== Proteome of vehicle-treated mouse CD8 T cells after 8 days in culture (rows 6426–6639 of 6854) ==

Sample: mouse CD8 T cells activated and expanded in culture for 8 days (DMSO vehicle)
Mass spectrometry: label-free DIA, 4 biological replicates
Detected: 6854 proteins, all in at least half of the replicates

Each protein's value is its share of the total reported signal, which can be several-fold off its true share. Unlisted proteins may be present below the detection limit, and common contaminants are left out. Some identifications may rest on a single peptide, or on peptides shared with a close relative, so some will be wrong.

6426. Panx1 Pannexin-1 — 1.7 ppm
6427. Eola1 Protein EOLA1 — 1.7 ppm, seen in 3 of 4
6428. Enah Protein enabled homolog — 1.7 ppm
6429. Ark2n Protein ARK2N — 1.7 ppm
6430. Dipk1b Divergent protein kinase domain 1B — 1.7 ppm
6431. Tmem39b Transmembrane protein 39B — 1.7 ppm
6432. Zcrb1 Zinc finger CCHC-type and RNA-binding motif-containing protein 1 — 1.7 ppm
6433. Ccdc39 Coiled-coil domain-containing protein 39 — 1.7 ppm, seen in 2 of 4
6434. Fsd1l FSD1-like protein — 1.7 ppm
6435. Mpp7 MAGUK p55 subfamily member 7 — 1.7 ppm
6436. Pwwp2a PWWP domain-containing protein 2A — 1.7 ppm
6437. Aim2 Interferon-inducible protein AIM2 — 1.7 ppm
6438. Flacc1 Flagellum-associated coiled-coil domain-containing protein 1 — 1.7 ppm
6439. Szt2 KICSTOR complex protein SZT2 — 1.7 ppm
6440. Ccdc69 Coiled-coil domain-containing protein 69 — 1.7 ppm
6441. Mapk7 Mitogen-activated protein kinase 7 — 1.7 ppm
6442. Lrrfip2 Leucine-rich repeat flightless-interacting protein 2 — 1.7 ppm, seen in 3 of 4
6443. Shkbp1 SH3KBP1-binding protein 1 — 1.7 ppm
6444. Nfkbie NF-kappa-B inhibitor epsilon — 1.6 ppm
6445. Slc35a1 CMP-sialic acid transporter — 1.6 ppm, seen in 2 of 4
6446. Hycc2 Hyccin 2 — 1.6 ppm, seen in 3 of 4
6447. Ifit3 Interferon-induced protein with tetratricopeptide repeats 3 — 1.6 ppm
6448. Ccdc102a Coiled-coil domain-containing protein 102A — 1.6 ppm
6449. Arhgap10 Rho GTPase-activating protein 10 — 1.6 ppm
6450. Itga4 Integrin alpha-4 — 1.6 ppm
6451. RO60 RNA-binding protein Ro60 — 1.6 ppm
6452. Lztr1 Leucine-zipper-like transcriptional regulator 1 — 1.6 ppm
6453. Inpp4a Inositol polyphosphate-4-phosphatase type I A — 1.6 ppm
6454. Polm DNA-directed DNA/RNA polymerase mu — 1.6 ppm
6455. Slc25a25 Mitochondrial adenyl nucleotide antiporter SLC25A25 — 1.6 ppm
6456. Zfpm1 Zinc finger protein ZFPM1 — 1.6 ppm
6457. Bltp2 Bridge-like lipid transfer protein family member 2 — 1.6 ppm
6458. Spata2l Spermatogenesis-associated protein 2-like protein — 1.6 ppm
6459. Q9CR55 UPF0547 protein C16orf87 homolog — 1.6 ppm
6460. Dtl Denticleless protein homolog — 1.6 ppm
6461. Coa8 Cytochrome c oxidase assembly factor 8 — 1.6 ppm
6462. Cd38 ADP-ribosyl cyclase/cyclic ADP-ribose hydrolase 1 — 1.6 ppm
6463. Znhit2 Zinc finger HIT domain-containing protein 2 — 1.6 ppm, seen in 3 of 4
6464. Mettl6 tRNA N(3)-cytidine methyltransferase METTL6 — 1.6 ppm
6465. Pik3ca Phosphatidylinositol 4,5-bisphosphate 3-kinase catalytic subunit alpha isoform — 1.6 ppm
6466. Cmtm6 CKLF-like MARVEL transmembrane domain-containing protein 6 — 1.6 ppm
6467. Slc4a7 Sodium bicarbonate cotransporter 3 — 1.6 ppm
6468. Hdhd3 Haloacid dehalogenase-like hydrolase domain-containing protein 3 — 1.6 ppm
6469. Atxn7l3 Ataxin-7-like protein 3 — 1.6 ppm
6470. Ripk2 Receptor-interacting serine/threonine-protein kinase 2 — 1.6 ppm
6471. Fam118a Protein FAM118A — 1.6 ppm
6472. Agxt2 Alanine--glyoxylate aminotransferase 2, mitochondrial — 1.5 ppm, seen in 2 of 4
6473. Secisbp2l Selenocysteine insertion sequence-binding protein 2-like — 1.5 ppm
6474. Dpagt1 UDP-N-acetylglucosamine--dolichyl-phosphate N-acetylglucosaminephosphotransferase — 1.5 ppm
6475. Mfsd14a Hippocampus abundant transcript 1 protein — 1.5 ppm
6476. Itfg2 KICSTOR complex protein ITFG2 — 1.5 ppm
6477. Tex15 Testis-expressed protein 15 — 1.5 ppm, seen in 2 of 4
6478. Bag3 BAG family molecular chaperone regulator 3 — 1.5 ppm
6479. Nckipsd NCK-interacting protein with SH3 domain — 1.5 ppm
6480. Slc44a1 Choline transporter-like protein 1 — 1.5 ppm, seen in 3 of 4
6481. Pikfyve 1-phosphatidylinositol 3-phosphate 5-kinase — 1.5 ppm
6482. Taf1b TATA box-binding protein-associated factor RNA polymerase I subunit B — 1.5 ppm
6483. Alkbh1 Nucleic acid dioxygenase ALKBH1 — 1.5 ppm
6484. Brk1 Protein BRICK1 — 1.5 ppm
6485. Pex19 Peroxisomal biogenesis factor 19 — 1.5 ppm
6486. Trpc4ap Short transient receptor potential channel 4-associated protein — 1.5 ppm
6487. Arfip2 Arfaptin-2 — 1.5 ppm
6488. Jun Transcription factor Jun — 1.5 ppm, seen in 3 of 4
6489. Ska1 SKA complex subunit 1 — 1.5 ppm, seen in 3 of 4
6490. Tpcn2 Two pore channel protein 2 — 1.5 ppm
6491. Tatdn1 Deoxyribonuclease TATDN1 — 1.5 ppm
6492. Lrrc8d Volume-regulated anion channel subunit LRRC8D — 1.5 ppm
6493. Camsap1 Calmodulin-regulated spectrin-associated protein 1 — 1.5 ppm
6494. Selenbp1/Selenbp2 Methanethiol oxidase — 1.5 ppm, seen in 3 of 4
6495. Ulk1 Serine/threonine-protein kinase ULK1 — 1.5 ppm
6496. Znf142 Zinc finger protein 142 — 1.5 ppm
6497. Bri3 Membrane protein BRI3 — 1.5 ppm, seen in 3 of 4
6498. Tmem131l Transmembrane protein 131-like — 1.5 ppm
6499. Map3k1 Mitogen-activated protein kinase kinase kinase 1 — 1.5 ppm
6500. Rpain RPA-interacting protein — 1.5 ppm
6501. Slc26a2 Sulfate transporter — 1.5 ppm
6502. Septin10 Septin-10 — 1.5 ppm
6503. Abhd5 1-acylglycerol-3-phosphate O-acyltransferase ABHD5 — 1.4 ppm
6504. Stk25 Serine/threonine-protein kinase 25 — 1.4 ppm, seen in 3 of 4
6505. Prdm15 PR domain zinc finger protein 15 — 1.4 ppm, seen in 3 of 4
6506. Hemk1 MTRF1L release factor glutamine methyltransferase — 1.4 ppm
6507. Q9CYI0 Protein Njmu-R1 — 1.4 ppm, seen in 3 of 4
6508. Trdmt1 tRNA (cytosine(38)-C(5))-methyltransferase — 1.4 ppm, seen in 3 of 4
6509. Adat1 tRNA-specific adenosine deaminase 1 — 1.4 ppm
6510. Prnp Major prion protein — 1.4 ppm
6511. Reep3 Receptor expression-enhancing protein 3 — 1.4 ppm
6512. Dtnb Dystrobrevin beta — 1.4 ppm, seen in 2 of 4
6513. Pi4k2b Phosphatidylinositol 4-kinase type 2-beta — 1.4 ppm
6514. Kiaa1671 Uncharacterized protein KIAA1671 — 1.4 ppm, seen in 3 of 4
6515. Pafah2 Platelet-activating factor acetylhydrolase 2, cytoplasmic — 1.4 ppm
6516. Kmt2e Inactive histone-lysine N-methyltransferase 2E — 1.4 ppm, seen in 3 of 4
6517. Impg1 Interphotoreceptor matrix proteoglycan 1 — 1.4 ppm, seen in 2 of 4
6518. Adamts5 A disintegrin and metalloproteinase with thrombospondin motifs 5 — 1.4 ppm, seen in 3 of 4
6519. Zfp82 Zinc finger protein 82 — 1.4 ppm, seen in 3 of 4
6520. Abcb9 ABC-type oligopeptide transporter ABCB9 — 1.4 ppm
6521. Gnaq Guanine nucleotide-binding protein G(q) subunit alpha — 1.4 ppm, seen in 3 of 4
6522. Kif18a Kinesin-like protein KIF18A — 1.4 ppm
6523. E2f2 Transcription factor E2F2 — 1.4 ppm
6524. Paxx Protein PAXX — 1.4 ppm, seen in 3 of 4
6525. Tsc1 Hamartin — 1.4 ppm
6526. Trmt44 Probable tRNA (uracil-O(2)-)-methyltransferase — 1.4 ppm
6527. Kctd10 BTB/POZ domain-containing adapter for CUL3-mediated RhoA degradation protein 3 — 1.4 ppm
6528. Ttl Tubulin--tyrosine ligase — 1.4 ppm
6529. Tns3 Tensin-3 — 1.4 ppm
6530. Mcm9 DNA helicase MCM9 — 1.4 ppm
6531. Fhip1b FHF complex subunit HOOK-interacting protein 1B — 1.4 ppm
6532. Rsad1 Radical S-adenosyl methionine domain-containing protein 1, mitochondrial — 1.4 ppm
6533. Cxcr6 C-X-C chemokine receptor type 6 — 1.4 ppm
6534. Dop1b Protein DOP1B — 1.3 ppm
6535. Cebpb CCAAT/enhancer-binding protein beta — 1.3 ppm, seen in 3 of 4
6536. Homer3 Homer protein homolog 3 — 1.3 ppm
6537. Mfsd3 Major facilitator superfamily domain-containing protein 3 — 1.3 ppm
6538. Selenon Selenoprotein N — 1.3 ppm, seen in 2 of 4
6539. Brca2 Breast cancer type 2 susceptibility protein homolog — 1.3 ppm
6540. Pros1 Vitamin K-dependent protein S — 1.3 ppm
6541. Ap4b1 AP-4 complex subunit beta-1 — 1.3 ppm
6542. Hivep2 Transcription factor HIVEP2 — 1.3 ppm
6543. F13b Coagulation factor XIII B chain — 1.3 ppm
6544. Palm Paralemmin-1 — 1.3 ppm
6545. Wwox WW domain-containing oxidoreductase — 1.3 ppm, seen in 3 of 4
6546. Ercc1 DNA excision repair protein ERCC-1 — 1.3 ppm
6547. Selenow Selenoprotein W — 1.3 ppm
6548. Rad54b DNA repair and recombination protein RAD54B — 1.3 ppm
6549. Dcp1b mRNA-decapping enzyme 1B — 1.3 ppm
6550. Xpr1 Solute carrier family 53 member 1 — 1.3 ppm
6551. Rbm41 RNA-binding protein 41 — 1.3 ppm
6552. Mcub Calcium uniporter regulatory subunit MCUb, mitochondrial — 1.3 ppm, seen in 2 of 4
6553. Sik1 Serine/threonine-protein kinase SIK1 — 1.3 ppm, seen in 3 of 4
6554. Atg16l1 Autophagy-related protein 16-1 — 1.3 ppm
6555. Crocc2 Ciliary rootlet coiled-coil protein 2 — 1.3 ppm, seen in 2 of 4
6556. P01896 H-2 class I histocompatibility antigen, alpha chain — 1.3 ppm
6557. Dusp11 RNA/RNP complex-1-interacting phosphatase — 1.3 ppm, seen in 3 of 4
6558. Trmt2b tRNA (uracil-5-)-methyltransferase homolog B — 1.3 ppm
6559. Iqsec1 IQ motif and SEC7 domain-containing protein 1 — 1.3 ppm
6560. Rufy2 RUN and FYVE domain-containing protein 2 — 1.3 ppm
6561. Bub1 Mitotic checkpoint serine/threonine-protein kinase BUB1 — 1.3 ppm
6562. Ireb2 Iron-responsive element-binding protein 2 — 1.3 ppm
6563. Sapcd2 Suppressor APC domain-containing protein 2 — 1.3 ppm
6564. Brms1 Breast cancer metastasis-suppressor 1 homolog — 1.3 ppm
6565. Ier5 Immediate early response gene 5 protein — 1.3 ppm
6566. Gtpbp6 Putative GTP-binding protein 6 — 1.3 ppm
6567. Mpnd MPN domain-containing protein — 1.3 ppm, seen in 3 of 4
6568. Epg5 Ectopic P granules protein 5 homolog — 1.3 ppm
6569. Znf414 Zinc finger protein 414 — 1.3 ppm
6570. Fam193b Protein FAM193B — 1.3 ppm
6571. Phospho2 Pyridoxal phosphate phosphatase PHOSPHO2 — 1.3 ppm, seen in 3 of 4
6572. P3h1 Prolyl 3-hydroxylase 1 — 1.3 ppm
6573. Rab43 Ras-related protein Rab-43 — 1.3 ppm
6574. Tmem176b Transmembrane protein 176B — 1.2 ppm
6575. Atpsckmt ATP synthase subunit C lysine N-methyltransferase — 1.2 ppm
6576. Znf740 Zinc finger protein 740 — 1.2 ppm
6577. Sesn3 Sestrin-3 — 1.2 ppm, seen in 3 of 4
6578. Rpp21 Ribonuclease P protein subunit p21 — 1.2 ppm, seen in 3 of 4
6579. Tbc1d8b TBC1 domain family member 8B — 1.2 ppm
6580. Ccdc175 Coiled-coil domain-containing protein 175 — 1.2 ppm, seen in 3 of 4
6581. Ckap4 Cytoskeleton-associated protein 4 — 1.2 ppm
6582. Pign GPI ethanolamine phosphate transferase 1 — 1.2 ppm
6583. Cryl1 Lambda-crystallin homolog — 1.2 ppm, seen in 3 of 4
6584. Cdkn2b Cyclin-dependent kinase 4 inhibitor B — 1.2 ppm
6585. Tec Tyrosine-protein kinase Tec — 1.2 ppm
6586. Zranb3 DNA annealing helicase and endonuclease ZRANB3 — 1.2 ppm
6587. Pias3 E3 SUMO-protein ligase PIAS3 — 1.2 ppm
6588. Tubb2b Tubulin beta-2B chain — 1.2 ppm, seen in 2 of 4
6589. Ssh3 Protein phosphatase Slingshot homolog 3 — 1.2 ppm
6590. Pknox1 Homeobox protein PKNOX1 — 1.2 ppm
6591. Aph1a Gamma-secretase subunit APH-1A — 1.2 ppm, seen in 2 of 4
6592. Q9CWB7 Glutaredoxin-like protein C5orf63 homolog — 1.2 ppm
6593. Snapc4 snRNA-activating protein complex subunit 4 — 1.2 ppm
6594. Zhx2 Zinc fingers and homeoboxes protein 2 — 1.2 ppm
6595. Mon1b Vacuolar fusion protein MON1 homolog B — 1.2 ppm
6596. Cry2 Cryptochrome-2 — 1.2 ppm
6597. Snx19 Sorting nexin-19 — 1.2 ppm
6598. Arv1 Protein ARV1 — 1.2 ppm
6599. Rtp4 Receptor-transporting protein 4 — 1.2 ppm, seen in 3 of 4
6600. Ptp4a2/Ptp4a1 Protein tyrosine phosphatase type IVA 2 — 1.2 ppm
6601. Kmt5a N-lysine methyltransferase KMT5A — 1.2 ppm
6602. Zbtb44 Zinc finger and BTB domain-containing protein 44 — 1.2 ppm
6603. Wdsub1 WD repeat, SAM and U-box domain-containing protein 1 — 1.2 ppm
6604. Ccdc85c Coiled-coil domain-containing protein 85C — 1.2 ppm
6605. Rad51b DNA repair protein RAD51 homolog 2 — 1.2 ppm, seen in 3 of 4
6606. Dip2a Disco-interacting protein 2 homolog A — 1.2 ppm
6607. Nnt NAD(P) transhydrogenase, mitochondrial — 1.2 ppm, seen in 2 of 4
6608. R3hdm4 R3H domain-containing protein 4 — 1.2 ppm
6609. Maff Transcription factor MafF — 1.1 ppm, seen in 3 of 4
6610. Fuom Fucose mutarotase — 1.1 ppm
6611. Arl6 ADP-ribosylation factor-like protein 6 — 1.1 ppm
6612. Rtel1 Regulator of telomere elongation helicase 1 — 1.1 ppm
6613. Galm Galactose mutarotase — 1.1 ppm, seen in 3 of 4
6614. Dcaf10 DDB1- and CUL4-associated factor 10 — 1.1 ppm
6615. Rassf7 Ras association domain-containing protein 7 — 1.1 ppm
6616. Zbtb9 Zinc finger and BTB domain-containing protein 9 — 1.1 ppm
6617. Rab23 Ras-related protein Rab-23 — 1.1 ppm, seen in 3 of 4
6618. Smyd2 N-lysine methyltransferase SMYD2 — 1.1 ppm, seen in 3 of 4
6619. Cep85 Centrosomal protein of 85 kDa — 1.1 ppm
6620. Rpusd3 Mitochondrial mRNA pseudouridine synthase Rpusd3 — 1.1 ppm
6621. Klhl18 Kelch-like protein 18 — 1.1 ppm
6622. Arsk Arylsulfatase K — 1.1 ppm, seen in 2 of 4
6623. Rbis Ribosomal biogenesis factor — 1.1 ppm
6624. Mfap3 Microfibril-associated glycoprotein 3 — 1.1 ppm, seen in 3 of 4
6625. Ibtk Inhibitor of Bruton tyrosine kinase — 1.1 ppm
6626. Gpr15 G-protein coupled receptor 15 — 1.1 ppm, seen in 3 of 4
6627. Jmjd7 Bifunctional peptidase and (3S)-lysyl hydroxylase Jmjd7 — 1.1 ppm, seen in 2 of 4
6628. Mfsd5 Molybdate-anion transporter — 1.1 ppm, seen in 2 of 4
6629. Disc1 Disrupted in schizophrenia 1 homolog — 1 ppm
6630. Snx14 Sorting nexin-14 — 1 ppm
6631. Zc3h3 Zinc finger CCCH domain-containing protein 3 — 1 ppm
6632. B3galt4 Beta-1,3-galactosyltransferase 4 — 1 ppm
6633. Sik2 Serine/threonine-protein kinase SIK2 — 1 ppm
6634. Cdt1 DNA replication factor Cdt1 — 1 ppm
6635. Shq1 Protein SHQ1 homolog — 1 ppm
6636. Zc3h12a Endoribonuclease ZC3H12A — 1 ppm
6637. Senp8 Sentrin-specific protease 8 — 1 ppm, seen in 3 of 4
6638. Q91WE4 UPF0729 protein C18orf32 homolog — 1 ppm, seen in 3 of 4
6639. Wee1 Wee1-like protein kinase — 1 ppm, seen in 3 of 4